# ADRM1, RPN13_C domain-containing protein, Macaca fascicularis

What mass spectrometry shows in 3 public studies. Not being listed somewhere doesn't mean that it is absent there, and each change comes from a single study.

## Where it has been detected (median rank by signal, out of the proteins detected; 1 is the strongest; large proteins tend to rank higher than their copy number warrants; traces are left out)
sperm	#760 of 1500 (1 study)
liver	#2100 of 4300 (1 study)

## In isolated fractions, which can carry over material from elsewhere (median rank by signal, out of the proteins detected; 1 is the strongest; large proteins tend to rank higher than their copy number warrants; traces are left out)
cerebral cortex, synaptosomes	#1600 of 7900 (1 study)